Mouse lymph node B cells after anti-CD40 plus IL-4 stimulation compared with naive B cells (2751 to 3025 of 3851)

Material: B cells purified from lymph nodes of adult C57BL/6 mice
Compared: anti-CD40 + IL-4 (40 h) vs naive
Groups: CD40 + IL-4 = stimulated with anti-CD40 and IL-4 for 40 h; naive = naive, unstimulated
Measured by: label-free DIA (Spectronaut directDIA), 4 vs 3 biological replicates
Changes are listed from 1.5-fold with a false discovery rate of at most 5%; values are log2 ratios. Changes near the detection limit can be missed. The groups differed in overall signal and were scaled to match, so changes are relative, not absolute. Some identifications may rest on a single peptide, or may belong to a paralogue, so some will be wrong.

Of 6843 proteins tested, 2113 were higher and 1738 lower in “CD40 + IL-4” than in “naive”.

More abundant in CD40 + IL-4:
Dnajc1 (DnaJ homolog subfamily C member 1) [Q61712]: +1.0, 4/4 agree; Bcap29 (B-cell receptor-associated protein 29) [Q61334]: +1.0, 4/4 agree; Rps8 (Small ribosomal subunit protein eS8) [P62242]: +1.0, 4/4 agree; Mien1 (Migration and invasion enhancer 1) [Q9CQ86]: +1.0, 4/4 agree; Prrc2a (Protein PRRC2A) [Q7TSC1]: +1.0, 4/4 agree; Rrbp1 (Ribosome-binding protein 1) [Q99PL5]: +1.0, 4/4 agree; Gipc1 (PDZ domain-containing protein GIPC1) [Q9Z0G0]: +1.0, 4/4 agree; Polr2d (DNA-directed RNA polymerase II subunit RPB4) [Q9D7M8]: +1.0, 4/4 agree; Mta1 (Metastasis-associated protein MTA1) [Q8K4B0]: +1.0, 4/4 agree; Taf1c (TATA box-binding protein-associated factor RNA polymerase I subunit C) [Q6PDZ2]: +1.0, 4/4 agree; Lrif1 (Ligand-dependent nuclear receptor-interacting factor 1) [Q8CDD9]: +1.0, 4/4 agree; Mef2a (Myocyte-specific enhancer factor 2A) [Q60929]: +1.0, 4/4 agree; Mapk10 (Mitogen-activated protein kinase 10) [Q61831]: +1.0, 4/4 agree; Anapc4 (Anaphase-promoting complex subunit 4) [Q91W96]: +1.0, 4/4 agree; Pabpc4 (Q6Polyadenylate-binding protein) [Q6PHQ9]: +1.0, 4/4 agree; Gca (Grancalcin) [Q8VC88]: +1.0, 4/4 agree; Rps10 (Small ribosomal subunit protein eS10) [P63325]: +1.0, 4/4 agree.
Lias (Lipoyl synthase, mitochondrial) [Q99M04]: +1.0, 4/4 agree; Ddx50 (ATP-dependent RNA helicase DDX50) [Q99MJ9]: +1.0, 4/4 agree; Ciao2a (Cytosolic iron-sulfur assembly component 2A) [Q9DCL2]: +1.0, 4/4 agree; Slc25a1 (Tricarboxylate transport protein, mitochondrial) [Q8JZU2]: +1.0, 4/4 agree; C2cd2l (Phospholipid transfer protein C2CD2L) [Q80X80]: +1.0, 4/4 agree; Atp2a2 (Sarcoplasmic/endoplasmic reticulum calcium ATPase 2) [O55143]: +1.0, 4/4 agree; Ddx56 (Probable ATP-dependent RNA helicase DDX56) [Q9D0R4]: +1.0, 4/4 agree; Tatdn2 (B7TatD DNase domain containing 2) [B7ZNL9]: +1.0, 4/4 agree; Eif2b1 (Translation initiation factor eIF2B subunit alpha) [Q99LC8]: +1.0, 4/4 agree; Cul2 (Cullin-2) [Q9D4H8]: +1.0, 4/4 agree; Tpi1 (Triosephosphate isomerase) [P17751]: +1.0, 4/4 agree; Pik3r2 (Phosphatidylinositol 3-kinase regulatory subunit beta) [O08908]: +1.0, 4/4 agree; Emc6 (ER membrane protein complex subunit 6) [Q9CQW0]: +1.0, 4/4 agree; Med18 (Mediator of RNA polymerase II transcription subunit 18) [Q9CZ82]: +0.9, 4/4 agree; Mmgt1 (ER membrane protein complex subunit 5) [Q8K273]: +0.9, 4/4 agree; Erap1 (Endoplasmic reticulum aminopeptidase 1) [Q9EQH2]: +0.9, 4/4 agree; Otud4 (OTU domain-containing protein 4) [B2RRE7]: +0.9, 4/4 agree.
Ranbp1 (Ran-specific GTPase-activating protein) [P34022]: +0.9, 4/4 agree; Rps5 (Small ribosomal subunit protein uS7) [P97461]: +0.9, 4/4 agree; Tes (Testin) [P47226]: +0.9, 4/4 agree; Irgm1 (Immunity-related GTPase family M protein 1) [Q60766]: +0.9, 4/4 agree; Yme1l1 (ATP-dependent zinc metalloprotease YME1L1) [O88967]: +0.9, 4/4 agree; Nubp1 (Cytosolic Fe-S cluster assembly factor NUBP1) [Q9R060]: +0.9, 4/4 agree; Tbrg4 (FAST kinase domain-containing protein 4) [Q91YM4]: +0.9, 4/4 agree; Ubap2l (Ubiquitin-associated protein 2-like) [Q80X50]: +0.9, 4/4 agree; Sdcbp (Syntenin-1) [O08992]: +0.9, 4/4 agree; Orc3 (Origin recognition complex subunit 3) [Q9JK30]: +0.9, 4/4 agree; Prmt5 (Protein arginine N-methyltransferase 5) [Q8CIG8]: +0.9, 4/4 agree; Ube2a (Ubiquitin-conjugating enzyme E2 A) [Q9Z255]: +0.9, 4/4 agree; Dnajc24 (DnaJ homolog subfamily C member 24) [Q91ZF0]: +0.9, 3/3 agree; Mrtfa (Myocardin-related transcription factor A) [Q8K4J6]: +0.9, 4/4 agree; Bola3 (BolA-like protein 3) [Q8CEI1]: +0.9, 4/4 agree; Coro2a (Coronin-2A) [Q8C0P5]: +0.9, 4/4 agree; Eif4h (Eukaryotic translation initiation factor 4H) [Q9WUK2]: +0.9, 4/4 agree.
Phlpp2 (PH domain leucine-rich repeat-containing protein phosphatase 2) [Q8BXA7]: +0.9, 4/4 agree; Eif3f (Eukaryotic translation initiation factor 3 subunit F) [Q9DCH4]: +0.9, 4/4 agree; Poldip2 (Polymerase delta-interacting protein 2) [Q91VA6]: +0.9, 4/4 agree; Rps17 (Small ribosomal subunit protein eS17) [P63276]: +0.9, 4/4 agree; Tmem256 (Transmembrane protein 256) [Q5F285]: +0.9, 4/4 agree; Efhd2 (EF-hand domain-containing protein D2) [Q9D8Y0]: +0.9, 4/4 agree; Fam177a1 (Protein FAM177A1) [Q8BR63]: +0.9, 4/4 agree; Mrpl18 (Large ribosomal subunit protein uL18m) [Q9CQL5]: +0.9, 4/4 agree; Strap (Serine-threonine kinase receptor-associated protein) [Q9Z1Z2]: +0.9, 4/4 agree; Glrx3 (Glutaredoxin-3) [Q9CQM9]: +0.9, 4/4 agree; Bend5 (BEN domain-containing protein 5) [Q8C6D4]: +0.9, 4/4 agree; Mrpl37 (Large ribosomal subunit protein mL37) [Q921S7]: +0.9, 4/4 agree; Rtn4 (Reticulon-4) [Q99P72]: +0.9, 4/4 agree; Ube2k (Ubiquitin-conjugating enzyme E2 K) [P61087]: +0.9, 4/4 agree; Riok1 (Serine/threonine-protein kinase RIO1) [Q922Q2]: +0.9, 4/4 agree; Rpl14 (Large ribosomal subunit protein eL14) [Q9CR57]: +0.9, 4/4 agree; Mrpl46 (Large ribosomal subunit protein mL46) [Q9EQI8]: +0.9, 4/4 agree.
Fxr2 (RNA-binding protein FXR2) [Q9WVR4]: +0.9, 4/4 agree; Ppid (Peptidyl-prolyl cis-trans isomerase D) [Q9CR16]: +0.9, 4/4 agree; Sumf2 (Inactive C-alpha-formylglycine-generating enzyme 2) [Q8BPG6]: +0.9, 4/4 agree; Mrps9 (Small ribosomal subunit protein uS9m) [Q9D7N3]: +0.9, 4/4 agree; Rps15a (Small ribosomal subunit protein uS8) [P62245]: +0.9, 4/4 agree; Mapre2 (Microtubule-associated protein RP/EB family member 2) [Q8R001]: +0.9, 4/4 agree; Eapp (E2F-associated phosphoprotein) [Q5BU09]: +0.9, 4/4 agree; Pdia4 (Protein disulfide-isomerase A4) [P08003]: +0.9, 4/4 agree; Gars1 (Glycine--tRNA ligase) [Q9CZD3]: +0.9, 4/4 agree; Eif2s3x (Eukaryotic translation initiation factor 2 subunit 3, X-linked) [Q9Z0N1]: +0.9, 4/4 agree; Ccdc25 (Coiled-coil domain-containing protein 25) [Q78PG9]: +0.9, 4/4 agree; Gnaq (Guanine nucleotide-binding protein G(q) subunit alpha) [P21279]: +0.9, 4/4 agree; Cacybp (Calcyclin-binding protein) [Q9CXW3]: +0.9, 4/4 agree; Nup85 (Nuclear pore complex protein Nup85) [Q8R480]: +0.9, 4/4 agree; Nckipsd (NCK-interacting protein with SH3 domain) [Q9ESJ4]: +0.9, 4/4 agree; Haus4 (HAUS augmin-like complex subunit 4) [Q8BFT2]: +0.9, 4/4 agree; Usp10 (Ubiquitin carboxyl-terminal hydrolase 10) [P52479]: +0.9, 4/4 agree.
Mrpl44 (Large ribosomal subunit protein mL44) [Q9CY73]: +0.9, 4/4 agree; Raf1 (RAF proto-oncogene serine/threonine-protein kinase) [Q99N57]: +0.9, 4/4 agree; Jagn1 (Protein jagunal homolog 1) [Q5XKN4]: +0.9, 4/4 agree; Ehmt1 (Histone-lysine N-methyltransferase EHMT1) [Q5DW34]: +0.9, 4/4 agree; Rps11 (Small ribosomal subunit protein uS17) [P62281]: +0.9, 4/4 agree; Drosha (Ribonuclease 3) [Q5HZJ0]: +0.9, 4/4 agree; Naa15 (N-alpha-acetyltransferase 15, NatA auxiliary subunit) [Q80UM3]: +0.9, 4/4 agree; Iglc2 (Ig lambda-2 chain C region) [P01844]: +0.9, 4/4 agree; Bola2 (BolA-like protein 2) [Q8BGS2]: +0.9, 4/4 agree; Ergic2 (Endoplasmic reticulum-Golgi intermediate compartment protein 2) [Q9CR89]: +0.9, 4/4 agree; Ttc9c (Tetratricopeptide repeat protein 9C) [Q810A3]: +0.9, 4/4 agree; Exoc6b (Exocyst complex component 6B) [A6H5Z3]: +0.9, 4/4 agree; Sco1 (Protein SCO1 homolog, mitochondrial) [Q5SUC9]: +0.9, 4/4 agree; Nopchap1 (NOP protein chaperone 1) [Q9CX66]: +0.9, 4/4 agree; Zfand6 (AN1-type zinc finger protein 6) [Q9DCH6]: +0.9, 4/4 agree; Adss2 (Adenylosuccinate synthetase isozyme 2) [P46664]: +0.9, 4/4 agree; Gemin2 (Gem-associated protein 2) [Q9CQQ4]: +0.9, 4/4 agree.
Elp6 (Elongator complex protein 6) [Q8BK75]: +0.9, 4/4 agree; Agfg1 (Arf-GAP domain and FG repeat-containing protein 1) [Q8K2K6]: +0.9, 4/4 agree; Prdm15 (PR domain zinc finger protein 15) [E9Q8T2]: +0.9, 4/4 agree; Chchd1 (Small ribosomal subunit protein mS37) [Q9CQA6]: +0.9, 4/4 agree; Dap3 (Small ribosomal subunit protein mS29) [Q9ER88]: +0.9, 4/4 agree; Gtf2i (General transcription factor II-I) [Q9ESZ8]: +0.9, 4/4 agree; Rpap3 (RNA polymerase II-associated protein 3) [Q9D706]: +0.9, 4/4 agree; Rpl13 (Large ribosomal subunit protein eL13) [P47963]: +0.9, 4/4 agree; Ptcd3 (Small ribosomal subunit protein mS39) [Q14C51]: +0.9, 4/4 agree; Ostm1 (Osteopetrosis-associated transmembrane protein 1) [Q8BGT0]: +0.9, 4/4 agree; Cers2 (Ceramide synthase 2) [Q924Z4]: +0.9, 4/4 agree; Bcl2l11 (Bcl-2-like protein 11) [O54918]: +0.9, 4/4 agree; Ndrg1 (Protein NDRG1) [Q62433]: +0.9, 4/4 agree; Tm9sf4 (Transmembrane 9 superfamily member 4) [Q8BH24]: +0.9, 4/4 agree; Aimp1 (Aminoacyl tRNA synthase complex-interacting multifunctional protein 1) [P31230]: +0.9, 4/4 agree; Aldoa (Fructose-bisphosphate aldolase A) [P05064]: +0.9, 4/4 agree; Ripk1 (Receptor-interacting serine/threonine-protein kinase 1) [Q60855]: +0.9, 4/4 agree.
Suz12 (Polycomb protein Suz12) [Q80U70]: +0.9, 4/4 agree; Patz1 (POZ (BTB) and AT hook-containing zinc finger 1) [Q5NBY9]: +0.9, 4/4 agree; Rps3a (Small ribosomal subunit protein eS1) [P97351]: +0.9, 4/4 agree; Rps14 (Small ribosomal subunit protein uS11) [P62264]: +0.9, 4/4 agree; Mars1 (Methionine--tRNA ligase, cytoplasmic) [Q68FL6]: +0.9, 4/4 agree; Snap23 (Synaptosomal-associated protein 23) [O09044]: +0.9, 4/4 agree; Erlec1 (Endoplasmic reticulum lectin 1) [Q8VEH8]: +0.9, 4/4 agree; Hspa5 (Endoplasmic reticulum chaperone BiP) [P20029]: +0.9, 4/4 agree; Med15 (Mediator of RNA polymerase II transcription subunit 15) [Q924H2]: +0.9, 4/4 agree; Selenow (Selenoprotein W) [P63300]: +0.9, 4/4 agree; Ptcd2 (Pentatricopeptide repeat-containing protein 2, mitochondrial) [Q8R3K3]: +0.9, 4/4 agree; Med25 (Mediator of RNA polymerase II transcription subunit 25) [Q8VCB2]: +0.9, 4/4 agree; Tmem192 (Transmembrane protein 192) [Q9CXT7]: +0.9, 4/4 agree; Nup214 (Nuclear pore complex protein Nup214) [Q80U93]: +0.9, 4/4 agree; Polr1d (DNA-directed RNA polymerases I and III subunit RPAC2) [P97304]: +0.9, 4/4 agree; Tnrc6c (Trinucleotide repeat-containing gene 6C protein) [Q3UHC0]: +0.9, 4/4 agree; Psmb6 (Proteasome subunit beta type-6) [Q60692]: +0.9, 4/4 agree.
Gtpbp2 (GTP-binding protein 2) [Q3UJK4]: +0.9, 4/4 agree; Acot8 (Acyl-coenzyme A thioesterase 8) [P58137]: +0.9, 4/4 agree.

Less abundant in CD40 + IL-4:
Ly86 (Lymphocyte antigen 86) [O88188]: -0.9, 4/4 agree; Cd53 (Leukocyte surface antigen CD53) [Q61451]: -0.9, 4/4 agree; Ehd3 (EH domain-containing protein 3) [Q9QXY6]: -0.9, 4/4 agree; Ube2h (Ubiquitin-conjugating enzyme E2 H) [P62257]: -0.9, 4/4 agree; Armh3 (Armadillo-like helical domain-containing protein 3) [Q6PD19]: -0.9, 4/4 agree; Gss (Glutathione synthetase) [P51855]: -0.9, 4/4 agree; Rhoa (Transforming protein RhoA) [Q9QUI0]: -0.9, 4/4 agree; Cemip2 (Cell surface hyaluronidase) [Q5FWI3]: -0.9, 4/4 agree; Vps4a (Vacuolar protein sorting-associated protein 4A) [Q8VEJ9]: -0.9, 4/4 agree; Ifi35 (Interferon-induced 35 kDa protein homolog) [Q9D8C4]: -0.9, 4/4 agree; Tnfrsf13c (Tumor necrosis factor receptor superfamily member 13C) [Q9D8D0]: -0.9, 4/4 agree; Hadha (Trifunctional enzyme subunit alpha, mitochondrial) [Q8BMS1]: -0.9, 4/4 agree.
Lipa (Lysosomal acid lipase/cholesteryl ester hydrolase) [Q9Z0M5]: -0.9, 4/4 agree; Rgs19 (Regulator of G-protein signaling 19) [Q9CX84]: -0.9, 4/4 agree; Ep400 (E1A-binding protein p400) [Q8CHI8]: -0.9, 4/4 agree; Prkcd (Protein kinase C delta type) [P28867]: -0.9, 4/4 agree; Ssh2 (Protein phosphatase Slingshot homolog 2) [Q5SW75]: -0.9, 4/4 agree; Fam53c (Protein FAM53C) [Q8BXQ8]: -0.8, 4/4 agree; Dcun1d1 (DCN1-like protein 1) [Q9QZ73]: -0.8, 4/4 agree; Taf3 (Transcription initiation factor TFIID subunit 3) [Q5HZG4]: -0.8, 4/4 agree; Hdhd5 (Haloacid dehalogenase-like hydrolase domain-containing 5) [Q91WM2]: -0.8, 4/4 agree; Ndufa13 (NADH dehydrogenase [ubiquinone] 1 alpha subcomplex subunit 13) [Q9ERS2]: -0.8, 4/4 agree; Exosc3 (Exosome complex component RRP40) [Q7TQK4]: -0.8, 4/4 agree; Spcs3 (Signal peptidase complex subunit 3) [Q6ZWQ7]: -0.8, 4/4 agree.
Snx6 (Sorting nexin-6) [Q6P8X1]: -0.8, 4/4 agree; Smndc1 (Survival of motor neuron-related-splicing factor 30) [Q8BGT7]: -0.8, 4/4 agree; Ppp2r2a (Serine/threonine-protein phosphatase 2A 55 kDa regulatory subunit B alpha isoform) [Q6P1F6]: -0.8, 4/4 agree; Akt3 (RAC-gamma serine/threonine-protein kinase) [Q9WUA6]: -0.8, 4/4 agree; Cstb (Cystatin-B) [Q62426]: -0.8, 4/4 agree; Tmub1 (Transmembrane and ubiquitin-like domain-containing protein 1) [Q9JMG3]: -0.8, 4/4 agree; Ubr1 (E3 ubiquitin-protein ligase UBR1) [O70481]: -0.8, 4/4 agree; Clcn7 (H(+)/Cl(-) exchange transporter 7) [O70496]: -0.8, 4/4 agree; Nit2 (Omega-amidase NIT2) [Q9JHW2]: -0.8, 4/4 agree; Dbnl (Drebrin-like protein) [Q62418]: -0.8, 4/4 agree; Mfn2 (Mitofusin-2) [Q80U63]: -0.8, 4/4 agree; Tprg1l (Tumor protein p63-regulated gene 1-like protein) [Q9DBS2]: -0.8, 4/4 agree.
Ldah (Lipid droplet-associated hydrolase) [Q8BVA5]: -0.8, 4/4 agree; Gnb2 (Guanine nucleotide-binding protein G(I)/G(S)/G(T) subunit beta-2) [P62880]: -0.8, 4/4 agree; Numa1 (Nuclear mitotic apparatus protein 1) [E9Q7G0]: -0.8, 4/4 agree; Cd2ap (CD2-associated protein) [Q9JLQ0]: -0.8, 4/4 agree; Irf9 (Interferon regulatory factor 9) [Q61179]: -0.8, 4/4 agree; Bcas2 (Pre-mRNA-splicing factor SPF27) [Q9D287]: -0.8, 4/4 agree; Capzb (F-actin-capping protein subunit beta) [P47757]: -0.8, 4/4 agree; Septin6 (Septin-6) [Q9R1T4]: -0.8, 4/4 agree; Washc5 (WASH complex subunit 5) [Q8C2E7]: -0.8, 4/4 agree; Gyg1 (Glycogenin-1) [Q9R062]: -0.8, 4/4 agree; Gna13 (Guanine nucleotide-binding protein subunit alpha-13) [P27601]: -0.8, 4/4 agree; Hide1 (Protein HIDE1) [Q75VT8]: -0.8, 4/4 agree.
Nt5dc1 (5'-nucleotidase domain-containing protein 1) [Q8C5P5]: -0.8, 4/4 agree; Ptpre (Receptor-type tyrosine-protein phosphatase epsilon) [P49446]: -0.8, 4/4 agree; Pacc1 (Proton-activated chloride channel) [Q9D771]: -0.8, 4/4 agree; Lipe (Hormone-sensitive lipase) [P54310]: -0.8, 4/4 agree; Adh5 (Alcohol dehydrogenase class-3) [P28474]: -0.8, 4/4 agree; Bnip2 (BCL2/adenovirus E1B 19 kDa protein-interacting protein 2) [O54940]: -0.8, 4/4 agree; Arih2 (E3 ubiquitin-protein ligase ARIH2) [Q9Z1K6]: -0.8, 4/4 agree; Epn1 (Epsin-1) [Q80VP1]: -0.8, 4/4 agree; Sucla2 (Succinate--CoA ligase [ADP-forming] subunit beta, mitochondrial) [Q9Z2I9]: -0.8, 4/4 agree; Vps8 (Vacuolar protein sorting-associated protein 8 homolog) [Q0P5W1]: -0.8, 4/4 agree; Vps36 (Vacuolar protein-sorting-associated protein 36) [Q91XD6]: -0.8, 4/4 agree; Rhog (Rho-related GTP-binding protein RhoG) [P84096]: -0.8, 4/4 agree.
Elf2 (ETS-related transcription factor Elf-2) [Q9JHC9]: -0.8, 4/4 agree; Klc2 (Kinesin light chain 2) [O88448]: -0.8, 4/4 agree; Mapk1 (Mitogen-activated protein kinase 1) [P63085]: -0.8, 4/4 agree; Baz2b (Bromodomain adjacent to zinc finger domain protein 2B) [A2AUY4]: -0.8, 4/4 agree; Myl6 (Myosin light polypeptide 6) [Q60605]: -0.8, 4/4 agree; Dctn2 (Dynactin subunit 2) [Q99KJ8]: -0.8, 4/4 agree; Ndufa4 (Cytochrome c oxidase subunit NDUFA4) [Q62425]: -0.8, 4/4 agree; Ethe1 (Persulfide dioxygenase ETHE1, mitochondrial) [Q9DCM0]: -0.8, 4/4 agree; Suclg2 (Succinate--CoA ligase [GDP-forming] subunit beta, mitochondrial) [Q9Z2I8]: -0.8, 4/4 agree; P2rx4 (P2X purinoceptor 4) [Q9JJX6]: -0.8, 4/4 agree; Rabgef1 (Rab5 GDP/GTP exchange factor) [Q9JM13]: -0.8, 4/4 agree; Trim14 (Tripartite motif-containing protein 14) [Q8BVW3]: -0.8, 4/4 agree.
Banp (Protein BANP) [Q8VBU8]: -0.8, 4/4 agree; Atp5mf (ATP synthase F(0) complex subunit f, mitochondrial) [P56135]: -0.8, 4/4 agree; Maf1 (Repressor of RNA polymerase III transcription MAF1 homolog) [Q9D0U6]: -0.8, 4/4 agree; Tlr9 (Toll-like receptor 9) [Q9EQU3]: -0.8, 4/4 agree; Pgm3 (Phosphoacetylglucosamine mutase) [Q9CYR6]: -0.8, 4/4 agree; Phf2 (Lysine-specific demethylase PHF2) [Q9WTU0]: -0.8, 4/4 agree; Zmiz1 (Zinc finger MIZ domain-containing protein 1) [Q6P1E1]: -0.8, 4/4 agree; Sh3glb2 (Endophilin-B2) [Q8R3V5]: -0.8, 4/4 agree; Zmat1 (Zinc finger matrin-type protein 1) [Q3V0C1]: -0.8, 4/4 agree; Rfxap (Regulatory factor X-associated protein) [Q8VCG9]: -0.8, 4/4 agree; Foxo3 (Forkhead box protein O3) [Q9WVH4]: -0.8, 4/4 agree; Ermp1 (Endoplasmic reticulum metallopeptidase 1) [Q3UVK0]: -0.8, 4/4 agree.
Myo1d (Unconventional myosin-Id) [Q5SYD0]: -0.8, 4/4 agree; Cmc4 (Cx9C motif-containing protein 4) [Q61908]: -0.8, 4/4 agree; Tatdn1 (Deoxyribonuclease TATDN1) [Q6P8M1]: -0.8, 4/4 agree; Rbm42 (RNA-binding protein 42) [Q91V81]: -0.8, 4/4 agree; Lemd2 (LEM domain-containing protein 2) [Q6DVA0]: -0.8, 4/4 agree; Cfap418 (Cilia- and flagella-associated protein 418) [Q3UJP5]: -0.8, 4/4 agree; Decr1 (2,4-dienoyl-CoA reductase [(3E)-enoyl-CoA-producing], mitochondrial) [Q9CQ62]: -0.8, 4/4 agree; Tasor2 (Protein TASOR 2) [Q5DTT3]: -0.8, 4/4 agree; Pias1 (E3 SUMO-protein ligase PIAS1) [O88907]: -0.8, 4/4 agree; Wrap73 (WD repeat-containing protein WRAP73) [Q9JM98]: -0.8, 4/4 agree; Hnrnpd (Heterogeneous nuclear ribonucleoprotein D0) [Q60668]: -0.8, 4/4 agree; Opa1 (Dynamin-like GTPase OPA1, mitochondrial) [P58281]: -0.8, 4/4 agree.
Zcchc8 (Zinc finger CCHC domain-containing protein 8) [Q9CYA6]: -0.8, 4/4 agree; Tbp (TATA-box-binding protein) [P29037]: -0.8, 4/4 agree; Hivep2 (Transcription factor HIVEP2) [Q3UHF7]: -0.8, 3/3 agree; Uba7 (Ubiquitin-like modifier-activating enzyme 7) [Q9DBK7]: -0.8, 4/4 agree; Lsm8 (U6 snRNA-associated Sm-like protein LSm8) [Q6ZWM4]: -0.8, 4/4 agree; Alyref (THO complex subunit 4) [O08583]: -0.8, 4/4 agree; Talpid3 (Protein TALPID3) [E9PV87]: -0.8, 4/4 agree; Hmgn5 (High mobility group nucleosome-binding domain-containing protein 5) [Q9JL35]: -0.8, 4/4 agree; Ehd1 (EH domain-containing protein 1) [Q9WVK4]: -0.8, 4/4 agree; Lsm4 (U6 snRNA-associated Sm-like protein LSm4) [Q9QXA5]: -0.8, 4/4 agree; Dnajc8 (DnaJ homolog subfamily C member 8) [Q6NZB0]: -0.8, 4/4 agree; Ube2v2 (Ubiquitin-conjugating enzyme E2 variant 2) [Q9D2M8]: -0.8, 4/4 agree.
Hnrnph3 (D3Heterogeneous nuclear ribonucleoprotein H3) [D3YWT1]: -0.8, 4/4 agree; Babam2 (BRISC and BRCA1-A complex member 2) [Q8K3W0]: -0.8, 4/4 agree; Arhgdia (Rho GDP-dissociation inhibitor 1) [Q99PT1]: -0.8, 4/4 agree; Bud23 (18S rRNA (guanine-N(7))-methyltransferase) [Q9CY21]: -0.8, 4/4 agree; Stk3 (Serine/threonine-protein kinase 3) [Q9JI10]: -0.8, 4/4 agree; Scamp2 (Secretory carrier-associated membrane protein 2) [Q9ERN0]: -0.8, 4/4 agree; Asrgl1 (Isoaspartyl peptidase/L-asparaginase) [Q8C0M9]: -0.8, 4/4 agree; Cenpf (E9Q3Centromere protein F) [E9Q3P4]: -0.8, 4/4 agree; Dpp3 (Dipeptidyl peptidase 3) [Q99KK7]: -0.8, 4/4 agree; Dhrs11 (Dehydrogenase/reductase SDR family member 11) [Q3U0B3]: -0.8, 3/3 agree; Pgs1 (CDP-diacylglycerol--glycerol-3-phosphate 3-phosphatidyltransferase, mitochondrial) [Q8BHF7]: -0.8, 4/4 agree; Sinhcaf (SIN3-HDAC complex-associated factor) [Q8C8M1]: -0.8, 4/4 agree.
Icam2 (Intercellular adhesion molecule 2) [P35330]: -0.8, 4/4 agree; Acadm (Medium-chain specific acyl-CoA dehydrogenase, mitochondrial) [P45952]: -0.8, 4/4 agree; Ptpn11 (Tyrosine-protein phosphatase non-receptor type 11) [P35235]: -0.8, 4/4 agree; Ehd2 (EH domain-containing protein 2) [Q8BH64]: -0.8, 4/4 agree; Prxl2a (Peroxiredoxin-like 2A) [Q9CYH2]: -0.8, 4/4 agree; Sgf29 (SAGA-associated factor 29) [Q9DA08]: -0.8, 4/4 agree; Ywhaz (14-3-3 protein zeta/delta) [P63101]: -0.8, 4/4 agree; Haus7 (HAUS augmin-like complex subunit 7) [Q8BKT8]: -0.8, 4/4 agree; Whr1 (Winged helix repair factor 1) [Q9JHN8]: -0.8, 4/4 agree; Dusp28 (Dual specificity phosphatase 28) [Q8BTR5]: -0.8, 3/3 agree; Ilk (Scaffold protein ILK) [O55222]: -0.8, 4/4 agree; Prpsap1 (Phosphoribosyl pyrophosphate synthase-associated protein 1) [Q9D0M1]: -0.8, 4/4 agree.
Msl1 (Male-specific lethal 1 homolog) [Q6PDM1]: -0.8, 4/4 agree; Capza2 (F-actin-capping protein subunit alpha-2) [P47754]: -0.8, 4/4 agree; P01864 (Ig gamma-2A chain C region secreted form): -0.8, 4/4 agree; Pdha1 (Pyruvate dehydrogenase E1 component subunit alpha, somatic form, mitochondrial) [P35486]: -0.8, 4/4 agree; Cat (Catalase) [P24270]: -0.8, 4/4 agree.